**Cyclo(Ala-Gly)**

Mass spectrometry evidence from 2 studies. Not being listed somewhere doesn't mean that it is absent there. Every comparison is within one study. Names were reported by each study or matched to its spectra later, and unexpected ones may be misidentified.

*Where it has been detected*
- mother bulb (Corydalis yanhusuo) — 1 study
- son bulb (Corydalis yanhusuo) — 1 study
- fruit (Eriobotrya japonica) — 1 study

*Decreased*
- mother bulbs of field-grown Corydalis yanhusuo | maturity period vs expansion period | 2x (n=3)
- son bulbs of field-grown Corydalis yanhusuo | maturity period vs expansion period | 1.7x (n=3)